# Protein abundance in human umbilical vein endothelial cells (HUVEC) under static culture [1-391 of 5873]

Human umbilical vein endothelial cells were grown without flow and lysed whole, and their proteins were measured by label-free data-independent mass spectrometry. Static culture is the no-flow reference for experiments on how blood-flow patterns affect the lining of blood vessels.

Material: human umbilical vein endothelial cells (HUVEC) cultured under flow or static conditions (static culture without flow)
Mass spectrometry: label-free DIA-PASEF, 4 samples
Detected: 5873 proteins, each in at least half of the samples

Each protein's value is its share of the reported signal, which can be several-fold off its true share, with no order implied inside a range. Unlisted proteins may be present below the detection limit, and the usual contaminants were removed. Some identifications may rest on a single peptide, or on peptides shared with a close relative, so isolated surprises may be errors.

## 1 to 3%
ACTG1, Actin, cytoplasmic 2
H4C1, Histone H4
VIM, Vimentin

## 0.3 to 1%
ALDOA, Fructose-bisphosphate aldolase A
ANXA5, Annexin A5
CFL1, Cofilin-1
EEF1A1, Elongation factor 1-alpha 1
EEF2, Elongation factor 2
H1-3, Histone H1.3
H2AC11/H2AC7/H2AC12/…, Histone H2A type 1
H2BC12/H2BC12L/H2BC5/…, Histone H2B type 1-K
H3C15, Histone H3.2
HSP90AB1, Heat shock protein HSP 90-beta
HSP90B1, Endoplasmin
HSPA5, Endoplasmic reticulum chaperone BiP
HSPB1, Heat shock protein beta-1
HSPE1, 10 kDa heat shock protein, mitochondrial
LDHA, L-lactate dehydrogenase A chain
LGALS1, Galectin-1
PDIA3, Protein disulfide-isomerase A3
PFN1, Profilin-1
PKM, Pyruvate kinase PKM
PPIA, Peptidyl-prolyl cis-trans isomerase A
PRDX1, Peroxiredoxin-1
RDX, Radixin
RPS27A, Ubiquitin-ribosomal protein eS31 fusion protein
TGM2, Protein-glutamine gamma-glutamyltransferase 2
TPM2, Tropomyosin beta chain
TUBA1A, Tubulin alpha-1A chain
TUBB4B, Tubulin beta-4B chain

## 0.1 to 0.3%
ACTN1, Alpha-actinin-1
ACTR3, Actin-related protein 3
AHNAK, Neuroblast differentiation-associated protein AHNAK
ANXA1, Annexin A1
ANXA2, Annexin A2
ANXA6, Annexin A6
ARF3/ARF1, ADP-ribosylation factor 3
ARF5, ADP-ribosylation factor 5
ARHGDIA, Rho GDP-dissociation inhibitor 1
ARPC4, Actin-related protein 2/3 complex subunit 4
ATP5F1A, ATP synthase F(1) complex subunit alpha, mitochondrial
ATP5F1B, ATP synthase F(1) complex subunit beta, mitochondrial
C10orf67, Uncharacterized protein C10orf67, mitochondrial
CALR, Calreticulin
CALU, Calumenin
CANX, Calnexin
CAVIN1, Caveolae-associated protein 1
CCT2, T-complex protein 1 subunit beta
CCT4, T-complex protein 1 subunit delta
CCT8, T-complex protein 1 subunit theta
CKAP4, Cytoskeleton-associated protein 4
CLIC1, Chloride intracellular channel protein 1
CLTC, Clathrin heavy chain 1
CS, Citrate synthase, mitochondrial
CSTB, Cystatin-B
CTSB, Cathepsin B
CYB5R3, NADH-cytochrome b5 reductase 3
DDX17, Probable ATP-dependent RNA helicase DDX17
DDX39B, Spliceosome RNA helicase DDX39B
DPYSL2, Dihydropyrimidinase-related protein 2
ECPAS, Proteasome adapter and scaffold protein ECM29
EEF1G, Elongation factor 1-gamma
EIF4A1, Eukaryotic initiation factor 4A-I
ENO1, Alpha-enolase
ENO2, Gamma-enolase
FABP5, Fatty acid-binding protein 5
FLNA, Filamin-A
FLNB, Filamin-B
FSCN1, Fascin
GANAB, Neutral alpha-glucosidase AB
GAPDH, Glyceraldehyde-3-phosphate dehydrogenase
GDI2, Rab GDP dissociation inhibitor beta
GNAI2, Guanine nucleotide-binding protein G(i) subunit alpha-2
GSTO1, Glutathione S-transferase omega-1
GSTP1, Glutathione S-transferase P
H1-5, Histone H1.5
HMGA1, High mobility group protein HMG-I/HMG-Y
HNRNPA1, Heterogeneous nuclear ribonucleoprotein A1
HNRNPA2B1, Heterogeneous nuclear ribonucleoproteins A2/B1
HNRNPA3, Heterogeneous nuclear ribonucleoprotein A3
HNRNPC, Heterogeneous nuclear ribonucleoproteins C1/C2
HNRNPCL2, Heterogeneous nuclear ribonucleoprotein C-like 2
HNRNPD, Heterogeneous nuclear ribonucleoprotein D0
HNRNPK, Heterogeneous nuclear ribonucleoprotein K
HNRNPM, Heterogeneous nuclear ribonucleoprotein M
HNRNPU, Heterogeneous nuclear ribonucleoprotein U
HSP90AA1, Heat shock protein HSP 90-alpha
HSPA2, Heat shock-related 70 kDa protein 2
HSPA8, Heat shock cognate 71 kDa protein
HSPD1, 60 kDa heat shock protein, mitochondrial
ITGA5, Integrin alpha-5
KRT18, Keratin, type I cytoskeletal 18
KRT7, Keratin, type II cytoskeletal 7
LAMP1, Lysosome-associated membrane glycoprotein 1
LASP1, LIM and SH3 domain protein 1
LDHB, L-lactate dehydrogenase B chain
LMNA, Prelamin-A/C
MDH2, Malate dehydrogenase, mitochondrial
MSN, Moesin
MYH14, Myosin-14
MYH9, Myosin-9
MYL12B/MYL12A, Myosin regulatory light chain 12B
MYL6, Myosin light polypeptide 6
MYL6B, Myosin light chain 6B
NCL, Nucleolin
NME2, Nucleoside diphosphate kinase B
P4HB, Protein disulfide-isomerase
PDIA4, Protein disulfide-isomerase A4
PDIA6, Protein disulfide-isomerase A6
PECAM1, Platelet endothelial cell adhesion molecule
PFKP, ATP-dependent 6-phosphofructokinase, platelet type
PGAM1, Phosphoglycerate mutase 1
PGD, 6-phosphogluconate dehydrogenase, decarboxylating
PGK1, Phosphoglycerate kinase 1
PIK3CA, Phosphatidylinositol 4,5-bisphosphate 3-kinase catalytic subunit alpha isoform
PLEC, Plectin
PLS3, Plastin-3
PNP, Purine nucleoside phosphorylase
PPIB, Peptidyl-prolyl cis-trans isomerase B
PRDX5, Peroxiredoxin-5, mitochondrial
PRDX6, Peroxiredoxin-6
PRKCSH, Glucosidase 2 subunit beta
PSMA7, Proteasome subunit alpha type-7
RAB11A/RAB11B, Ras-related protein Rab-11A
RAB5C, Ras-related protein Rab-5C
RACK1, Small ribosomal subunit protein RACK1
RAN, GTP-binding nuclear protein Ran
RCN1, Reticulocalbin-1
RPL10A, Large ribosomal subunit protein uL1
RPL11, Large ribosomal subunit protein uL5
RPL12, Large ribosomal subunit protein uL11
RPL13, Large ribosomal subunit protein eL13
RPL13A, Large ribosomal subunit protein uL13
RPL15, Large ribosomal subunit protein eL15
RPL17, Large ribosomal subunit protein uL22
RPL18, Large ribosomal subunit protein eL18
RPL22, Large ribosomal subunit protein eL22
RPL26, Large ribosomal subunit protein uL24
RPL27, Large ribosomal subunit protein eL27
RPL27A, Large ribosomal subunit protein uL15
RPL29, Large ribosomal subunit protein eL29
RPL34, Large ribosomal subunit protein eL34
RPL35, Large ribosomal subunit protein uL29
RPL6, Large ribosomal subunit protein eL6
RPL7, Large ribosomal subunit protein uL30
RPL7A, Large ribosomal subunit protein eL8
RPL8, Large ribosomal subunit protein uL2
RPLP2, Large ribosomal subunit protein P2
RPN1, Dolichyl-diphosphooligosaccharide--protein glycosyltransferase subunit 1
RPN2, Dolichyl-diphosphooligosaccharide--protein glycosyltransferase subunit 2
RPS13, Small ribosomal subunit protein uS15
RPS14, Small ribosomal subunit protein uS11
RPS15A, Small ribosomal subunit protein uS8
RPS16, Small ribosomal subunit protein uS9
RPS18, Small ribosomal subunit protein uS13
RPS19, Small ribosomal subunit protein eS19
RPS2, Small ribosomal subunit protein uS5
RPS20, Small ribosomal subunit protein uS10
RPS25, Small ribosomal subunit protein eS25
RPS3, Small ribosomal subunit protein uS3
RPS4X, Small ribosomal subunit protein eS4, X isoform
RPS6, Small ribosomal subunit protein eS6
RPS8, Small ribosomal subunit protein eS8
RPS9, Small ribosomal subunit protein uS4
RPSA, Small ribosomal subunit protein uS2
RTN4, Reticulon-4
S100A6, Protein S100-A6
SERPINB9, Serpin B9
SERPINH1, Serpin H1
SLC25A3, Solute carrier family 25 member 3
SLC25A5, ADP/ATP translocase 2
SRSF1, Serine/arginine-rich splicing factor 1
SRSF3, Serine/arginine-rich splicing factor 3
SSR1, Translocon-associated protein subunit alpha
SYNCRIP, Heterogeneous nuclear ribonucleoprotein Q
TAGLN2, Transgelin-2
TCP1, T-complex protein 1 subunit alpha
THBS1, Thrombospondin-1
TKT, Transketolase
TMSB4X, Thymosin beta-4
TPI1, Triosephosphate isomerase
TPM3, Tropomyosin alpha-3 chain
TUBB, Tubulin beta chain
TUBB2A, Tubulin beta-2A chain
TUBB6, Tubulin beta-6 chain
TXN, Thioredoxin
TXNDC5, Thioredoxin domain-containing protein 5
VAT1, Synaptic vesicle membrane protein VAT-1 homolog
VCL, Vinculin
VCP, Transitional endoplasmic reticulum ATPase
VDAC1, Non-selective voltage-gated ion channel VDAC1
VDAC2, Non-selective voltage-gated ion channel VDAC2
VWF, von Willebrand factor
WDR1, WD repeat-containing protein 1
XRCC6, X-ray repair cross-complementing protein 6
YWHAB, 14-3-3 protein beta/alpha
YWHAE, 14-3-3 protein epsilon
YWHAZ, 14-3-3 protein zeta/delta
ZYX, Zyxin

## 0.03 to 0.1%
ACLY, ATP-citrate synthase
ACTR2, Actin-related protein 2
AK1, Adenylate kinase isoenzyme 1
AK2, Adenylate kinase 2, mitochondrial
ALDH2, Aldehyde dehydrogenase, mitochondrial
ANP32A, Acidic leucine-rich nuclear phosphoprotein 32 family member A
ANXA3, Annexin A3
AP2B1, AP-2 complex subunit beta
APMAP, Adipocyte plasma membrane-associated protein
APRT, Adenine phosphoribosyltransferase
ARHGDIB, Rho GDP-dissociation inhibitor 2
ARPC2, Actin-related protein 2/3 complex subunit 2
ARPC5, Actin-related protein 2/3 complex subunit 5
ATP1A1, Sodium/potassium-transporting ATPase subunit alpha-1
ATP5F1C, ATP synthase F(1) complex subunit gamma, mitochondrial
ATP5ME, ATP synthase F(0) complex subunit e, mitochondrial
ATP5PO, ATP synthase peripheral stalk subunit OSCP, mitochondrial
BSG, Basigin
C1QBP, Complement component 1 Q subcomponent-binding protein, mitochondrial
CALD1, Caldesmon
CALM1/CALM2/CALM3, Calmodulin-1
CAP1, Adenylyl cyclase-associated protein 1
CAPN2, Calpain-2 catalytic subunit
CAPZA1, F-actin-capping protein subunit alpha-1
CAPZB, F-actin-capping protein subunit beta
CAV1, Caveolin-1
CCT3, T-complex protein 1 subunit gamma
CCT5, T-complex protein 1 subunit epsilon
CCT6A, T-complex protein 1 subunit zeta
CCT7, T-complex protein 1 subunit eta
CDC37, Hsp90 co-chaperone Cdc37
CDH5, Cadherin-5
CLIC4, Chloride intracellular channel protein 4
COL18A1, Collagen alpha-1(XVIII) chain
COPZ1, Coatomer subunit zeta-1
CRIP2, Cysteine-rich protein 2
CSRP1, Cysteine and glycine-rich protein 1
CTSD, Cathepsin D
DAD1, Dolichyl-diphosphooligosaccharide--protein glycosyltransferase subunit DAD1
DDOST, Dolichyl-diphosphooligosaccharide--protein glycosyltransferase 48 kDa subunit
DDX3X, ATP-dependent RNA helicase DDX3X
DHX9, ATP-dependent RNA helicase A
EEF1B2, Elongation factor 1-beta
EEF1D, Elongation factor 1-delta
EHD2, EH domain-containing protein 2
EHD3, EH domain-containing protein 3
EHD4, EH domain-containing protein 4
EIF4H, Eukaryotic translation initiation factor 4H
EIF5, Eukaryotic translation initiation factor 5
EIF5A, Eukaryotic translation initiation factor 5A-1
ERH, Enhancer of rudimentary homolog
FABP4, Fatty acid-binding protein, adipocyte
FASN, Fatty acid synthase
FAU, Ubiquitin-like FUBI-ribosomal protein eS30 fusion protein
FDPS, Farnesyl pyrophosphate synthase
FKBP1A, Peptidyl-prolyl cis-trans isomerase FKBP1A
FLNC, Filamin-C
FN1, Fibronectin
G6PD, Glucose-6-phosphate 1-dehydrogenase
GBP1, Guanylate-binding protein 1
GLO1, Lactoylglutathione lyase
GLUD1, Glutamate dehydrogenase 1, mitochondrial
GNB2, Guanine nucleotide-binding protein G(I)/G(S)/G(T) subunit beta-2
GNS, N-acetylglucosamine-6-sulfatase
GOT2, Aspartate aminotransferase, mitochondrial
GPI, Glucose-6-phosphate isomerase
H1-4, Histone H1.4
H2AZ1/H2AZ2, Histone H2A.Z
H2BC11/H2BC17/H2BC3/…, Histone H2B type 1-J
HADHA, Trifunctional enzyme subunit alpha, mitochondrial
HADHB, Trifunctional enzyme subunit beta, mitochondrial
HDLBP, Vigilin
HEXB, Beta-hexosaminidase subunit beta
HK1, Hexokinase-1
HM13, Signal peptide peptidase
HMGB1, High mobility group protein B1
HNRNPF, Heterogeneous nuclear ribonucleoprotein F
HNRNPH1, Heterogeneous nuclear ribonucleoprotein H
HNRNPL, Heterogeneous nuclear ribonucleoprotein L
HSPA1A/HSPA1B, Heat shock 70 kDa protein 1A
HSPA4, Heat shock 70 kDa protein 4
HSPA9, Stress-70 protein, mitochondrial
IDH2, Isocitrate dehydrogenase [NADP], mitochondrial
ILF2, Interleukin enhancer-binding factor 2
ILF3, Interleukin enhancer-binding factor 3
IQGAP1, Ras GTPase-activating-like protein IQGAP1
ITGB1, Integrin beta-1
KCTD12, BTB/POZ domain-containing protein KCTD12
KPNB1, Importin subunit beta-1
KRT19, Keratin, type I cytoskeletal 19
LMNB1, Lamin-B1
LMNB2, Lamin-B2
LRRC59, Leucine-rich repeat-containing protein 59
MACROH2A1, Core histone macro-H2A.1
MAP4, Microtubule-associated protein 4
MAPK1IP1L, MAPK-interacting and spindle-stabilizing protein-like
MARCKS, Myristoylated alanine-rich C-kinase substrate
MATR3, Matrin-3
MCAM, Cell surface glycoprotein MUC18
MDH1, Malate dehydrogenase, cytoplasmic
MIF, Macrophage migration inhibitory factor
MVP, Major vault protein
MYOF, Myoferlin
NACA, Nascent polypeptide-associated complex subunit alpha, muscle-specific form
NAMPT, Nicotinamide phosphoribosyltransferase
NES, Nestin
NME1, Nucleoside diphosphate kinase A
NONO, Non-POU domain-containing octamer-binding protein
PABPC1, Polyadenylate-binding protein 1
PAICS, Bifunctional phosphoribosylaminoimidazole carboxylase/phosphoribosylaminoimidazole succinocarboxamide synthetase
PEBP1, Phosphatidylethanolamine-binding protein 1
PFKL, ATP-dependent 6-phosphofructokinase, liver type
PGLS, 6-phosphogluconolactonase
PHB1, Prohibitin 1
PLOD1, Procollagen-lysine,2-oxoglutarate 5-dioxygenase 1
PPP2R1A, Serine/threonine-protein phosphatase 2A 65 kDa regulatory subunit A alpha isoform
PRCP, Lysosomal Pro-X carboxypeptidase
PRDX2, Peroxiredoxin-2
PRDX4, Peroxiredoxin-4
PRKDC, DNA-dependent protein kinase catalytic subunit
PRXL2A, Peroxiredoxin-like 2A
PSMA1, Proteasome subunit alpha type-1
PSMA4, Proteasome subunit alpha type-4
PSMA6, Proteasome subunit alpha type-6
PTMS, Parathymosin
RAB1A, Ras-related protein Rab-1A
RAB2A, Ras-related protein Rab-2A
RAB7A, Ras-related protein Rab-7a
RAC3, Ras-related C3 botulinum toxin substrate 3
RALB, Ras-related protein Ral-B
RAP1A, Ras-related protein Rap-1A
RBMX, RNA-binding motif protein, X chromosome
RNH1, Ribonuclease inhibitor
RPL14, Large ribosomal subunit protein eL14
RPL18A, Large ribosomal subunit protein eL20
RPL19, Large ribosomal subunit protein eL19
RPL23, Large ribosomal subunit protein uL14
RPL23A, Large ribosomal subunit protein uL23
RPL24, Large ribosomal subunit protein eL24
RPL3, Large ribosomal subunit protein uL3
RPL31, Large ribosomal subunit protein eL31
RPL32, Large ribosomal subunit protein eL32
RPL35A, Large ribosomal subunit protein eL33
RPL36, Large ribosomal subunit protein eL36
RPL39/RPL39P5, Large ribosomal subunit protein eL39
RPL4, Large ribosomal subunit protein uL4
RPL5, Large ribosomal subunit protein uL18
RPLP0, Large ribosomal subunit protein uL10
RPS11, Small ribosomal subunit protein uS17
RPS21, Small ribosomal subunit protein eS21
RPS28, Small ribosomal subunit protein eS28
RPS3A, Small ribosomal subunit protein eS1
RPS5, Small ribosomal subunit protein uS7
RPS7, Small ribosomal subunit protein eS7
RUVBL2, RuvB-like 2
SCARB2, Lysosome membrane protein 2
SCP2, Sterol carrier protein 2
SEC31A, Protein transport protein Sec31A
SERPINB6, Serpin B6
SERPINE1, Plasminogen activator inhibitor 1
SET, Protein SET
SFPQ, Splicing factor, proline- and glutamine-rich
SH3BGRL3, SH3 domain-binding glutamic acid-rich-like protein 3
SLC25A6, ADP/ATP translocase 3
SMC1A, Structural maintenance of chromosomes protein 1A
SND1, Staphylococcal nuclease domain-containing protein 1
SNRPB/SNRPN, Small nuclear ribonucleoprotein-associated proteins B and B'
SPTBN1, Spectrin beta chain, non-erythrocytic 1
SRI, Sorcin
SRSF7, Serine/arginine-rich splicing factor 7
ST13, Hsc70-interacting protein
STIP1, Stress-induced-phosphoprotein 1
STMN1, Stathmin
STOM, Stomatin
STT3A, Dolichyl-diphosphooligosaccharide--protein glycosyltransferase subunit STT3A
STT3B, Dolichyl-diphosphooligosaccharide--protein glycosyltransferase subunit STT3B
SUB1, Activated RNA polymerase II transcriptional coactivator p15
TALDO1, Transaldolase
TMED10, Transmembrane emp24 domain-containing protein 10
TMSB10, Thymosin beta-10
TPM4, Tropomyosin alpha-4 chain
TRIM28, Transcription intermediary factor 1-beta
TUFM, Elongation factor Tu, mitochondrial
UBA1, Ubiquitin-like modifier-activating enzyme 1
UBE2L3, Ubiquitin-conjugating enzyme E2 L3
UBE2N, Ubiquitin-conjugating enzyme E2 N
UCHL1, Ubiquitin carboxyl-terminal hydrolase isozyme L1
VAPA, Vesicle-associated membrane protein-associated protein A
XRCC5, X-ray repair cross-complementing protein 5
YBX1, Y-box-binding protein 1
YWHAG, 14-3-3 protein gamma
YWHAH, 14-3-3 protein eta

Cytoskeletal proteins (vimentin, actins, tubulins, cofilin, profilin), histones, glycolytic enzymes and chaperones lead the list, as expected for cultured cells. The endothelial marker von Willebrand factor ranks among the most abundant proteins, alongside transglutaminase 2 and galectin-1.